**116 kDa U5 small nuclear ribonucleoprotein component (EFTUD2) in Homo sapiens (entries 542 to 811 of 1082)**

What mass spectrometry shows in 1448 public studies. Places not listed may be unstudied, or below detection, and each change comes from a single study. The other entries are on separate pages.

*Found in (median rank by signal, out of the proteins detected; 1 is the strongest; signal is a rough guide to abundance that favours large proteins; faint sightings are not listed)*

ES-2 cells | rank 800 of 4800 (1 study)
SK-MEL-239 cells | rank 780 of 4700 (1 study)
brain endothelial cells | rank 1100 of 8500 (1 study)
aortic endothelial cells | rank 900 of 6100 (2 studies, 690 to 1100)
bronchial epithelial cells (Homo sapiens with Severe acute respiratory syndrome-related coronavirus) | rank 850 of 5400 (1 study)
C3A cells | rank 680 of 3400 (1 study)
dermal lymphatic endothelial cells | rank 790 of 4600 (1 study)
patient-derived glioblastoma cells | rank 740 of 4100 (1 study)
telencephalic organoids | rank 900 of 5900 (1 study)
dental pulp stem cells | rank 770 of 4400 (1 study)
cartilage chondrocytes | rank 650 of 3100 (1 study)
NBL-S cells | rank 730 of 3900 (1 study)
adipose tissue mast cells | rank 640 of 3000 (1 study)
LGG275 astrocytoma cells | rank 870 of 5300 (1 study)
colorectal tumor | rank 760 of 4000 (5 studies, 550 to 1600)
AMO-1 cells | rank 750 of 3900 (2 studies, 520 to 980)
bronchial epithelial cells (Homo sapiens with Severe acute respiratory syndrome coronavirus 2) | rank 880 of 5400 (1 study)
iPSC-derived midbrain progenitor cells | rank 990 of 6700 (1 study)
CD8+ T cells | rank 590 of 2400 (4 studies, 330 to 680)
meibomian gland carcinoma cells | rank 740 of 3800 (1 study)
QH cells | rank 720 of 3500 (1 study)
B cells | rank 660 of 2900 (3 studies, 570 to 1000)
THP-1 cells (Homo sapiens with Mycobacterium marinum) | rank 680 of 3100 (1 study)
aortic smooth muscle cells | rank 900 of 5300 (1 study)
lung endothelial cells | rank 1100 of 8500 (1 study)
RPE1 cells | rank 690 of 3000 (5 studies, 520 to 820)
kidney endothelial cells | rank 1100 of 8500 (1 study)
HEK293T cells (Homo sapiens with Human immunodeficiency virus 2) | rank 360 of 810 (1 study)
blood neutrophils | rank 780 of 3900 (8 studies, middle half 660 to 1000)
endometrium | rank 790 of 4000 (1 study)
HFF-1 cells | rank 860 of 4700 (4 studies, 460 to 1000)
kidney tubulointerstitium | rank 1000 of 6800 (1 study)
granulosa cells | rank 800 of 4000 (4 studies, 390 to 1300)
dentate gyrus | rank 890 of 4900 (1 study)
mesenchymal stem cells | rank 880 of 4800 (4 studies, 440 to 1100)
HEL cells | rank 950 of 5500 (1 study)
prefrontal cortex | rank 1200 of 8500 (1 study)
NCI-H660 cells | rank 1200 of 9500 (1 study)
metastatic tumor | rank 580 of 2100 (1 study)
BEAS-2B cells | rank 640 of 2500 (3 studies, 290 to 890)
macrophages | rank 780 of 3600 (2 studies, 670 to 880)
NIH:OVCAR-3 cells | rank 910 of 4900 (1 study)
RT-112 cells | rank 660 of 2600 (2 studies, 110 to 1200)
SU-DIPGXIII cells | rank 670 of 2600 (1 study)
colon mucosa | rank 800 of 3700 (4 studies, 740 to 840)
endothelial colony forming cells | rank 1200 of 8300 (1 study)
bone marrow mesenchymal progenitor cells | rank 780 of 3500 (1 study)
cardiac endothelial cells | rank 1200 of 8400 (1 study)
H1688 cells | rank 620 of 2200 (1 study)
Tig120 fibroblasts | rank 780 of 3500 (1 study)
pancreatic tumor | rank 960 of 5100 (4 studies, 600 to 1100)
colorectal adenoma | rank 970 of 5200 (2 studies, 100 to 1800)
OVSAHO cells | rank 950 of 5000 (1 study)
synovial fibroblasts | rank 1000 of 6000 (1 study)
adipose-derived stem cells | rank 760 of 3100 (1 study)
breast | rank 700 of 2600 (5 studies, 490 to 1800)
pelvis | rank 1000 of 5400 (1 study)
iPSC-derived neural stem cells (Homo sapiens with Zika virus) | rank 530 of 1500 (1 study)
cortical neurons | rank 640 of 2200 (1 study)
limbal epithelial stem cells | rank 890 of 4100 (1 study)
oral squamous cell carcinoma tissue | rank 570 of 1700 (1 study)
olfactory neuroepithelial cells | rank 750 of 2900 (1 study)
liver endothelial cells | rank 1300 of 8400 (1 study)
placental villi | rank 800 of 3200 (1 study)
lung adenocarcinoma cells | rank 1200 of 7100 (2 studies, 280 to 2100)
HCC38 cells | rank 440 of 960 (1 study)
MDA-MB-415 cells | rank 900 of 4000 (1 study)
epidermal keratinocytes | rank 820 of 3400 (2 studies, 460 to 1200)
H292 cells | rank 580 of 1700 (1 study)
monocytes | rank 770 of 2900 (4 studies, 590 to 790)
H226 cells | rank 800 of 3100 (1 study)
liver metastasis | rank 1200 of 7000 (1 study)
articular chondrocytes | rank 1200 of 7200 (1 study)
HEK293T cells (Homo sapiens with Human immunodeficiency virus 1) | rank 430 of 890 (1 study)
teratoma | rank 840 of 3400 (1 study)
lung microvascular endothelial cells | rank 980 of 4600 (1 study)
pancreas | rank 880 of 3600 (6 studies, 130 to 2000)
monocyte-derived macrophages | rank 910 of 3900 (10 studies, middle half 790 to 1300)
ileum | rank 870 of 3500 (1 study)
skin fibroblasts | rank 900 of 3800 (9 studies, middle half 530 to 1400)
foreskin fibroblasts | rank 810 of 3000 (3 studies, 660 to 910)
blastocyst | rank 1100 of 5800 (1 study)
iPSC-derived neural stem cells | rank 570 of 1500 (1 study)
neuroepithelial stem cells | rank 840 of 3200 (1 study)
bronchial epithelial cells | rank 900 of 3600 (2 studies, 840 to 950)
cardiac microtissue | rank 860 of 3300 (1 study)
kidney cortex | rank 840 of 3100 (3 studies, 610 to 1400)
CaOV3 cells | rank 1100 of 5000 (1 study)
thyroid gland | rank 970 of 4100 (2 studies, 810 to 1100)
differentiated neurons | rank 860 of 3200 (1 study)
monocyte-derived mature dendritic cells | rank 950 of 3900 (1 study)
blood outgrowth endothelial cells | rank 1400 of 8300 (1 study)
ABC-1 cells | rank 880 of 3300 (1 study)
esophagus | rank 1000 of 4600 (4 studies, 270 to 2000)
glioblastoma tumor | rank 860 of 3100 (1 study)
HGEK-16 gingival keratinocytes (Homo sapiens with Aggregatibacter aphrophilus with Aggregatibacter actinomycetemcomitans) | rank 890 of 3300 (1 study)
SCC-25 cells | rank 880 of 3300 (1 study)
jejunal enteroids | rank 1300 of 6700 (1 study)
iPSC-derived macrophages | rank 1000 of 4500 (4 studies, 660 to 1400)
subcutaneous adipose tissue | rank 1100 of 4800 (2 studies, 900 to 1200)
H1944 cells | rank 800 of 2700 (1 study)
placental villi (Homo sapiens with Zika virus) | rank 880 of 3200 (1 study)
air-liquid interface bronchial epithelial cultures (Homo sapiens with Rhinovirus C) | rank 680 of 1900 (1 study)
H1975 cells | rank 850 of 3000 (1 study)
epidermis of skin equivalent | rank 940 of 3700 (1 study)
HGEK-16 gingival keratinocytes | rank 870 of 3100 (1 study)
NCI-H292 cells | rank 710 of 2000 (1 study)
monocyte-derived dendritic cells | rank 720 of 2100 (1 study)
coronary artery endothelial cells | rank 980 of 3900 (4 studies, 290 to 1400)
differentiated SH-SY5Y cells | rank 580 of 1300 (1 study)
lymph node | rank 710 of 2000 (1 study)
podocytes | rank 820 of 2700 (2 studies, 690 to 950)
paraganglioma | rank 940 of 3500 (1 study)
pancreatic islets | rank 1100 of 4700 (3 studies, 660 to 1500)
cardiac organoids | rank 1200 of 5200 (2 studies, 980 to 1400)
OSU-CLL cells | rank 470 of 840 (1 study)
bone marrow mesenchymal stromal cells | rank 1100 of 4800 (2 studies, 860 to 1400)
dermal fibroblasts | rank 1200 of 5300 (10 studies, middle half 900 to 1700)
mature monocyte-derived dendritic cells | rank 1000 of 3800 (1 study)
LX-2 cells | rank 1400 of 7300 (2 studies, 980 to 1800)
naive B cells | rank 690 of 1800 (1 study)
ovary | rank 970 of 3600 (2 studies, 960 to 990)
Huh-7 Lunet cells | rank 850 of 2700 (1 study)
iPSC-derived neural stem cells (Homo sapiens with Dengue virus) | rank 630 of 1500 (1 study)
honeycomb cyst airway | rank 970 of 3500 (1 study)
metastatic pancreatic ductal adenocarcinoma tumor | rank 1400 of 7000 (1 study)
RMG-1 cells | rank 840 of 2500 (1 study)
skin | rank 980 of 3400 (11 studies, middle half 850 to 1300)
MDA-MB-436 cells | rank 680 of 1600 (1 study)
3D bone model | rank 970 of 3300 (1 study)
neutrophils | rank 930 of 3100 (4 studies, 430 to 1700)
nasal epithelium ALI culture | rank 1100 of 4300 (1 study)
HGEK-16 gingival keratinocytes (Homo sapiens with Aggregatibacter actinomycetemcomitans) | rank 980 of 3300 (1 study)
HMEC-1 cells | rank 980 of 3300 (1 study)
nasal epithelium ALI culture (Homo sapiens with Severe acute respiratory syndrome coronavirus 2) | rank 1100 of 4300 (1 study)
brain | rank 1200 of 5100 (3 studies, 870 to 1700)
KURAMOCHI cells | rank 1200 of 5100 (1 study)
embryo | rank 590 of 1200 (1 study)
mature monocyte-derived dendritic cells (Homo sapiens with human herpesvirus 2) | rank 1100 of 3800 (1 study)
parietal cortex | rank 1100 of 3700 (1 study)
adrenal gland | rank 1400 of 6300 (3 studies, 1400 to 1700)
HGEK-16 gingival keratinocytes (Homo sapiens with Aggregatibacter aphrophilus) | rank 1000 of 3300 (1 study)
bronchoalveolar lavage fluid | rank 1200 of 4600 (1 study)
heart left ventricle | rank 1400 of 6800 (2 studies)
Purkinje cells | rank 1000 of 3400 (1 study)
thyroid | rank 770 of 1900 (2 studies, 550 to 990)
placenta | rank 800 of 2100 (2 studies, 600 to 1000)
skin organoid epidermis | rank 1500 of 7100 (1 study)
colon organoids | rank 1000 of 3300 (3 studies, 480 to 1000)
skeletal muscle | rank 1000 of 3200 (7 studies, 430 to 2800)
amniotic fluid cells | rank 930 of 2700 (1 study)
cerebellum | rank 1100 of 3700 (4 studies, 540 to 1800)
vertebra | rank 1400 of 5700 (1 study)
monocyte-derived mature dendritic cells (Homo sapiens with Human alphaherpesvirus 1) | rank 1100 of 3900 (1 study)
frontal cortex | rank 1300 of 5300 (2 studies, 540 to 2100)
MCF7-TR cells | rank 650 of 1300 (1 study)
HFF cells infected with parasites (Toxoplasma gondii with Homo sapiens) | rank 1200 of 4000 (1 study)
SGBS preadipocytes | rank 930 of 2600 (1 study)
HCA2 fibroblasts | rank 810 of 2000 (1 study)
myoblasts (Homo sapiens with Zika virus) | rank 1100 of 3300 (1 study)
prostate | rank 1300 of 4700 (2 studies, 1000 to 1500)
HFF-1 cells (Homo sapiens with Monkeypox virus) | rank 1000 of 3000 (1 study)
monocyte-derived mature dendritic cells (Homo sapiens with Human alphaherpesvirus 2) | rank 1200 of 3900 (1 study)
KGN cells | rank 1200 of 4100 (3 studies, 550 to 1400)
frontal lobe | rank 1000 of 3000 (1 study)
microglia | rank 1600 of 7200 (1 study)
meningioma | rank 750 of 1600 (2 studies, 380 to 1100)
pelvis bone marrow | rank 1400 of 5500 (1 study)
exocrine pancreas | rank 1400 of 5800 (2 studies, 1300 to 1600)
vertebra bone marrow | rank 1400 of 5400 (1 study)
skull | rank 1200 of 4200 (2 studies, 990 to 1500)
myoblasts | rank 980 of 2700 (2 studies, 960 to 1000)
jejunal mucosa | rank 1500 of 6400 (1 study)
CD8+ T cell clones | rank 1000 of 2800 (1 study)
jejunal enterocytes | rank 1500 of 6200 (1 study)
tonsil | rank 1200 of 3600 (2 studies, 840 to 1500)
intracellular in epithelial cells (Pseudomonas aeruginosa with Homo sapiens) | rank 1300 of 4200 (1 study)
tumor-associated macrophages | rank 1300 of 4700 (2 studies, 1300 to 1400)
HCC1937 cells | rank 1200 of 4100 (1 study)
skeletal muscle myotubes | rank 1100 of 3400 (2 studies, 410 to 1900)
induced hepatocytes | rank 1500 of 5900 (1 study)
kidney | rank 1200 of 3600 (6 studies, 480 to 1900)
maternal-fetal contact region | rank 680 of 1200 (1 study)
colon | rank 1300 of 4300 (8 studies, middle half 1000 to 1500)
lung | rank 1200 of 3400 (9 studies, middle half 630 to 1400)
OE19 cells | rank 1100 of 3200 (1 study)
liver | rank 1400 of 4700 (20 studies, middle half 960 to 1700)
menstrual blood-derived mesenchymal stem cells | rank 760 of 1300 (1 study)
intestine | rank 1100 of 2600 (1 study)
anterior lens capsule | rank 1600 of 5500 (1 study)
Huh7 cells (Homo sapiens with Dengue virus) | rank 920 of 1800 (1 study)
mature monocyte-derived dendritic cells (Homo sapiens with human herpesvirus 1) | rank 1300 of 3800 (1 study)
VL-17A cells | rank 1700 of 6100 (1 study)
intestinal organoid monolayers (Homo sapiens with microbial community) | rank 1700 of 6300 (1 study)
transplanted colon organoids | rank 1500 of 4700 (1 study)
epidermis | rank 1000 of 2300 (3 studies, 540 to 1100)
bile duct | rank 1500 of 4600 (1 study)
left atrium | rank 1600 of 5300 (1 study)
mature scar | rank 850 of 1400 (1 study)
myocardium | rank 1800 of 6000 (1 study)
sonicate fluid | rank 1200 of 2700 (1 study)
WI-38 cells | rank 1200 of 2500 (1 study)
visceral adipose tissue | rank 1100 of 2500 (1 study)
skull bone marrow | rank 1500 of 4300 (1 study)
hepatocytes | rank 1400 of 3500 (7 studies, 840 to 2000)
lung alveoli | rank 960 of 1700 (1 study)
lung airway cells | rank 920 of 1500 (1 study)
mitral valve | rank 1300 of 3000 (1 study)
olfactory mucosa | rank 1400 of 3300 (1 study)
BJ fibroblasts | rank 1200 of 2500 (1 study)
urinary bladder | rank 1300 of 3100 (2 studies, 870 to 1800)
right atrium | rank 1800 of 5200 (2 studies, 1500 to 2000)
adipocytes | rank 1500 of 3700 (2 studies, 760 to 2200)
Huh7 cells (Homo sapiens with Poliovirus) | rank 1000 of 1800 (1 study)
adrenal medulla | rank 1200 of 2400 (1 study)
substantia nigra | rank 1700 of 5000 (2 studies, 570 to 2900)
dermis | rank 1200 of 2500 (2 studies, 1100 to 1400)
myotubes | rank 1300 of 2500 (3 studies, 980 to 1700)
Huh7 cells (Homo sapiens with Zika virus) | rank 1100 of 1800 (1 study)
intervertebral disc | rank 940 of 1400 (1 study)
tear fluid | rank 1400 of 3200 (2 studies, 1200 to 1600)
spleen | rank 1400 of 3200 (1 study)
esophageal epithelium | rank 1300 of 2500 (1 study)
ascending colon | rank 1200 of 2300 (1 study)
prostate tumor xenograft | rank 990 of 1500 (1 study)
heart | rank 1700 of 4200 (3 studies, 800 to 2400)
PANC-1 and stellate cell co-culture | rank 1200 of 2200 (1 study)
brown adipocytes | rank 1400 of 3100 (1 study)
small airway | rank 1300 of 2600 (1 study)
fibroblastic foci | rank 1200 of 2000 (2 studies, 880 to 1500)
glomerulus | rank 1400 of 2900 (2 studies, 1300 to 1600)
soleus muscle | rank 2000 of 5800 (1 study)
cardiac fibroblasts | rank 1500 of 3200 (2 studies, 850 to 2200)
hepatocyte spheroids | rank 1500 of 3200 (3 studies, 1100 to 1600)
left ventricle | rank 2000 of 5600 (4 studies, 1500 to 2900)
stratum corneum | rank 1600 of 3500 (1 study)
pancreatic tumor stroma | rank 1200 of 1900 (1 study)
cytotrophoblast progenitor cells | rank 1500 of 2900 (1 study)
high-grade glioma | rank 1600 of 3500 (2 studies, 1300 to 2000)
olfactory bulb | rank 1500 of 3000 (2 studies, 1200 to 1900)
epithelium overlying fibroblastic foci | rank 1400 of 2500 (1 study)
kidney tubules | rank 2000 of 5000 (1 study)
cerebral cortex | rank 2100 of 5500 (5 studies, 610 to 2500)
liver spheroids | rank 2200 of 5900 (1 study)
exocrine pancreas parenchyma | rank 1500 of 2500 (1 study)
occipital cortex | rank 1800 of 3800 (1 study)
MKN45 cells | rank 1500 of 2400 (1 study)
HCT-15 cells | rank 2300 of 5900 (2 studies, 560 to 4000)
colon submucosa/wall | rank 1600 of 3000 (1 study)
hepatic progenitor cells | rank 1700 of 3400 (1 study)
middle temporal gyrus | rank 1700 of 3200 (1 study)
sensorimotor cortex | rank 1800 of 3200 (1 study)
HFE145 cells | rank 1500 of 2400 (1 study)
meninges | rank 1700 of 3100 (1 study)
rectal cancer | rank 2000 of 4000 (1 study)
skeletal muscle fibers | rank 1600 of 2400 (3 studies, 1400 to 2100)
colon goblet cells | rank 2600 of 6800 (1 study)
temporal lobe | rank 2000 of 3800 (1 study)
hepatocyte-like cells | rank 1900 of 3300 (1 study)
dorsolateral prefrontal cortex | rank 1800 of 2800 (1 study)
interventricular septum | rank 2500 of 5400 (1 study)
CA1 region of hippocampus | rank 2500 of 5300 (1 study)
entorhinal cortex | rank 2400 of 4800 (1 study)
hippocampus | rank 2300 of 4200 (3 studies, 2300 to 2500)
perirhinal cortex | rank 2500 of 4900 (1 study)
2-cell embryo | rank 2900 of 6100 (1 study)
carotid atherosclerotic plaque | rank 2600 of 4400 (1 study)
right atrial appendage | rank 2400 of 3900 (1 study)
cultured adipocytes | rank 3000 of 6000 (1 study)
germinal vesicle oocytes | rank 3100 of 6000 (1 study)